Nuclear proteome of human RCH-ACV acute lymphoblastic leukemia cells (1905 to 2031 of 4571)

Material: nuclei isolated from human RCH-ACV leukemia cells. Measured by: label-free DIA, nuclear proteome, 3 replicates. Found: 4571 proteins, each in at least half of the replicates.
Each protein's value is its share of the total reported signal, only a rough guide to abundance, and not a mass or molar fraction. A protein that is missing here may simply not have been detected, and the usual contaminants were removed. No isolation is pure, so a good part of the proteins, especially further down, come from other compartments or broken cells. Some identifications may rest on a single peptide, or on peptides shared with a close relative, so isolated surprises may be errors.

ELF2 (ETS-related transcription factor Elf-2): 59 ppm, usual location: nucleus; DDX50 (ATP-dependent RNA helicase DDX50): 59 ppm, usual location: nucleus and nucleolus; MSL2 (E3 ubiquitin-protein ligase MSL2): 58 ppm, usual location: nucleus and chromosome; NR2C1 (Nuclear receptor subfamily 2 group C member 1): 58 ppm, usual location: nucleus and pml body; LRRC47 (Leucine-rich repeat-containing protein 47): 58 ppm; REV1 (DNA repair protein REV1): 58 ppm, usual location: nucleus; FKBP4 (Peptidyl-prolyl cis-trans isomerase FKBP4): 58 ppm, usual location: cytoplasm and cytosol; UBN1 (Ubinuclein-1): 58 ppm, usual location: nucleus and nucleoplasm; LAMTOR1 (Ragulator complex protein LAMTOR1): 58 ppm, usual location: lysosome and late endosome membrane; MYC (Myc proto-oncogene protein): 58 ppm, usual location: nucleus and nucleoplasm; DCXR (L-xylulose reductase): 58 ppm, usual location: membrane; RDX (Radixin): 58 ppm, usual location: cell membrane and cytoplasm; GRB10 (Growth factor receptor-bound protein 10): 58 ppm, usual location: cytoplasm; SFSWAP (Splicing factor, suppressor of white-apricot homolog): 58 ppm, usual location: nucleus; EXOSC4 (Exosome complex component RRP41): 58 ppm, usual location: cytoplasm and nucleus; SNX27 (Sorting nexin-27): 58 ppm, usual location: early endosome membrane and cytoplasm; COX6A1 (Cytochrome c oxidase subunit 6A1, mitochondrial): 58 ppm, usual location: mitochondrion; GANAB (Neutral alpha-glucosidase AB): 58 ppm, usual location: endoplasmic reticulum and Golgi; NDUFS5 (NADH dehydrogenase [ubiquinone] iron-sulfur protein 5): 58 ppm, usual location: mitochondrion; CAPNS1 (Calpain small subunit 1): 58 ppm, usual location: cytoplasm and cell membrane; ZNF512 (Zinc finger protein 512): 57 ppm, usual location: nucleus; XPNPEP3 (Xaa-Pro aminopeptidase 3): 57 ppm, usual location: mitochondrion and cytoplasm; POGLUT1 (Protein O-glucosyltransferase 1): 57 ppm, usual location: endoplasmic reticulum; PHF3 (PHD finger protein 3): 57 ppm; GNA13 (Guanine nucleotide-binding protein subunit alpha-13): 57 ppm, usual location: cell membrane and melanosome; NDE1 (Nuclear distribution protein nudE homolog 1): 57 ppm, usual location: cytoplasm and cytoskeleton; EXOSC7 (Exosome complex component RRP42): 57 ppm, usual location: nucleus and nucleolus.
CLASRP (CLK4-associating serine/arginine rich protein): 57 ppm, usual location: nucleus; INTS12 (Integrator complex subunit 12): 57 ppm, usual location: nucleus; MDN1 (Midasin): 57 ppm, usual location: nucleus and nucleolus; POLG (DNA polymerase subunit gamma-1): 57 ppm, usual location: mitochondrion; LRRC8C (Volume-regulated anion channel subunit LRRC8C): 57 ppm, usual location: cell membrane and endoplasmic reticulum; MRPL13 (Large ribosomal subunit protein uL13m): 57 ppm, usual location: mitochondrion; MRPS9 (Small ribosomal subunit protein uS9m): 57 ppm, usual location: mitochondrion; DCUN1D5 (DCN1-like protein 5): 57 ppm, usual location: nucleus and cytoplasm; SEC24B (Protein transport protein Sec24B): 57 ppm, usual location: cytoplasmic vesicle and copii-coated vesicle membrane; TAF9 (Transcription initiation factor TFIID subunit 9): 57 ppm, usual location: nucleus; CLUH (Clustered mitochondria protein homolog): 57 ppm, usual location: cytoplasm and cytoplasmic granule; VPS25 (Vacuolar protein-sorting-associated protein 25): 57 ppm, usual location: cytoplasm and endosome membrane; FAR1 (Fatty acyl-CoA reductase 1): 57 ppm, usual location: peroxisome; RPL28 (Large ribosomal subunit protein eL28): 57 ppm, usual location: cytoplasm; KDM1B (Lysine-specific histone demethylase 2): 57 ppm, usual location: nucleus and chromosome; NOP10 (H/ACA ribonucleoprotein complex subunit 3): 57 ppm, usual location: nucleus and nucleolus; RPL18 (Large ribosomal subunit protein eL18): 56 ppm, usual location: cytoplasm and cytosol; NUDC (Nuclear migration protein nudC): 56 ppm, usual location: cytoplasm and cytoskeleton; MECR (Enoyl-[acyl-carrier-protein] reductase, mitochondrial): 56 ppm, usual location: mitochondrion and cytoplasm; PRMT5 (Protein arginine N-methyltransferase 5): 56 ppm, usual location: cytoplasm and nucleus; MARS1 (Methionine--tRNA ligase, cytoplasmic): 56 ppm, usual location: cytoplasm and cytosol; GAR1 (H/ACA ribonucleoprotein complex subunit 1): 56 ppm, usual location: nucleus and nucleolus; LMAN1 (Protein ERGIC-53): 56 ppm, usual location: endoplasmic reticulum and Golgi; RPL7A (Large ribosomal subunit protein eL8): 56 ppm, usual location: cytoplasm; CHCHD1 (Small ribosomal subunit protein mS37): 56 ppm, usual location: mitochondrion and nucleus; PAFAH1B1 (Platelet-activating factor acetylhydrolase IB subunit beta): 56 ppm, usual location: cytoplasm and cytoskeleton; CNOT7 (CCR4-NOT transcription complex subunit 7): 56 ppm, usual location: nucleus and cytoplasm.
ZNF618 (Zinc finger protein 618): 56 ppm, usual location: nucleus and chromosome; RBMX2 (RNA-binding motif protein, X-linked 2): 56 ppm, usual location: nucleus; MLLT1 (Protein ENL): 56 ppm, usual location: nucleus; KPNA1 (Importin subunit alpha-5): 56 ppm, usual location: cytoplasm and nucleus; DTX3L (E3 ubiquitin-protein ligase DTX3L): 56 ppm, usual location: cytoplasm and nucleus; ORC5 (Origin recognition complex subunit 5): 56 ppm, usual location: nucleus and chromosome; MED12 (Mediator of RNA polymerase II transcription subunit 12): 56 ppm, usual location: nucleus; CD72 (B-cell differentiation antigen CD72): 56 ppm, usual location: membrane; NCAPG2 (Condensin-2 complex subunit G2): 56 ppm, usual location: nucleus; MRPL3 (Large ribosomal subunit protein uL3m): 56 ppm, usual location: mitochondrion; NCAPH2 (Condensin-2 complex subunit H2): 56 ppm, usual location: nucleus and chromosome; TMED4 (Transmembrane emp24 domain-containing protein 4): 56 ppm, usual location: endoplasmic reticulum; MTPAP (Poly(A) RNA polymerase, mitochondrial): 56 ppm, usual location: cytoplasm and mitochondrion; ARG1 (Arginase-1): 56 ppm, usual location: cytoplasm and cytoplasmic granule; FASN (Fatty acid synthase): 56 ppm, usual location: cytoplasm and melanosome; MAP4K5 (Mitogen-activated protein kinase kinase kinase kinase 5): 56 ppm, usual location: cytoplasm; EXOC7 (Exocyst complex component 7): 56 ppm, usual location: cytoplasm and cytosol; LENG1 (Leukocyte receptor cluster member 1): 55 ppm; BAZ1B (Tyrosine-protein kinase BAZ1B): 55 ppm, usual location: nucleus; CNOT11 (CCR4-NOT transcription complex subunit 11): 55 ppm, usual location: cytoplasm and nucleus; TRMT1L (tRNA (guanine(27)-N(2))-dimethyltransferase): 55 ppm, usual location: nucleus and nucleolus; ECHDC1 (Ethylmalonyl-CoA decarboxylase): 55 ppm, usual location: cytoplasm and cytosol; TCF20 (Transcription factor 20): 55 ppm, usual location: nucleus; SNAP29 (Synaptosomal-associated protein 29): 55 ppm, usual location: cytoplasm and Golgi; RBMXL1 (RNA binding motif protein, X-linked-like-1): 55 ppm, usual location: nucleus; IPO5 (Importin-5): 55 ppm, usual location: cytoplasm and nucleus; NOM1 (Nucleolar MIF4G domain-containing protein 1): 55 ppm, usual location: nucleus and nucleolus.
RBBP6 (E3 ubiquitin-protein ligase RBBP6): 55 ppm, usual location: nucleus and nucleolus; PARL (Presenilin-associated rhomboid-like protein, mitochondrial): 55 ppm, usual location: mitochondrion and nucleus; PSMA1 (Proteasome subunit alpha type-1): 55 ppm, usual location: cytoplasm and nucleus; SDF2L1 (Stromal cell-derived factor 2-like protein 1): 55 ppm, usual location: endoplasmic reticulum; P4HA1 (Prolyl 4-hydroxylase subunit alpha-1): 55 ppm, usual location: endoplasmic reticulum; TREX1 (Three-prime repair exonuclease 1): 55 ppm, usual location: nucleus and cytoplasm; NIFK (MKI67 FHA domain-interacting nucleolar phosphoprotein): 55 ppm, usual location: nucleus and nucleolus; TXNDC5 (Thioredoxin domain-containing protein 5): 55 ppm, usual location: endoplasmic reticulum; RPL4 (Large ribosomal subunit protein uL4): 55 ppm, usual location: cytoplasm; SBDS (Ribosome maturation protein SBDS): 55 ppm, usual location: cytoplasm and nucleus; EIF4ENIF1 (Eukaryotic translation initiation factor 4E transporter): 55 ppm, usual location: cytoplasm and p-body; PSMC3 (26S proteasome regulatory subunit 6A): 55 ppm, usual location: cytoplasm and nucleus; EML4 (Echinoderm microtubule-associated protein-like 4): 55 ppm, usual location: cytoplasm and cytoskeleton; CCNL2 (Cyclin-L2): 55 ppm, usual location: nucleus and nucleoplasm; LSP1 (Lymphocyte-specific protein 1): 55 ppm, usual location: cell membrane; RFX3 (Transcription factor RFX3): 54 ppm, usual location: nucleus; MRPS28 (Small ribosomal subunit protein bS1m): 54 ppm, usual location: mitochondrion; FIBP (Acidic fibroblast growth factor intracellular-binding protein): 54 ppm, usual location: nucleus and endomembrane system; AFF4 (AF4/FMR2 family member 4): 54 ppm, usual location: nucleus and chromosome; MRPS5 (Small ribosomal subunit protein uS5m): 54 ppm, usual location: mitochondrion; PTPN2 (Tyrosine-protein phosphatase non-receptor type 2): 54 ppm, usual location: endoplasmic reticulum and nucleus; RANBP2 (E3 SUMO-protein ligase RanBP2): 54 ppm, usual location: nucleus and nuclear pore complex; SLC35B2 (Adenosine 3'-phospho 5'-phosphosulfate transporter 1): 54 ppm, usual location: Golgi; CDC26 (Anaphase-promoting complex subunit CDC26): 54 ppm, usual location: nucleus; PARP14 (Protein mono-ADP-ribosyltransferase PARP14): 54 ppm, usual location: nucleus and cytoplasm; ARHGEF7 (Rho guanine nucleotide exchange factor 7): 54 ppm, usual location: cell junction and focal adhesion; PRPF38B (Pre-mRNA-splicing factor 38B): 54 ppm, usual location: nucleus.
NAA15 (N-alpha-acetyltransferase 15, NatA auxiliary subunit): 54 ppm, usual location: cytoplasm and nucleus; PARK7 (Parkinson disease protein 7): 54 ppm, found in 2 of 3, usual location: cell membrane and cytoplasm; MCRS1 (Microspherule protein 1): 54 ppm, usual location: nucleus and nucleolus; SEC62 (Translocation protein SEC62): 54 ppm, usual location: endoplasmic reticulum; NSUN4 (5-cytosine rRNA methyltransferase NSUN4): 54 ppm, usual location: mitochondrion; LNPK (Endoplasmic reticulum junction formation protein lunapark): 54 ppm, found in 2 of 3, usual location: endoplasmic reticulum; TRIP12 (E3 ubiquitin-protein ligase TRIP12): 54 ppm, usual location: nucleus and nucleoplasm; GPALPP1 (GPALPP motifs-containing protein 1): 54 ppm; CLIC1 (Chloride intracellular channel protein 1): 54 ppm, usual location: nucleus and cytoplasm; SAMD9 (Sterile alpha motif domain-containing protein 9): 54 ppm, usual location: cytoplasm; SLC25A40 (Mitochondrial glutathione transporter SLC25A40): 54 ppm, usual location: mitochondrion; GOLGA3 (Golgin subfamily A member 3): 54 ppm, usual location: cytoplasm and Golgi; CHST14 (Carbohydrate sulfotransferase 14): 54 ppm, usual location: Golgi; NFRKB (Nuclear factor related to kappa-B-binding protein): 54 ppm, usual location: nucleus; NDUFB1 (NADH dehydrogenase [ubiquinone] 1 beta subcomplex subunit 1): 54 ppm, usual location: mitochondrion; SLC3A2 (Amino acid transporter heavy chain SLC3A2): 54 ppm, usual location: apical cell membrane and cell membrane; ATRX (Transcriptional regulator ATRX): 54 ppm, usual location: nucleus and chromosome; GIT1 (ARF GTPase-activating protein GIT1): 53 ppm, usual location: cytoplasm and synapse; ERLIN1 (Erlin-1): 53 ppm, usual location: endoplasmic reticulum.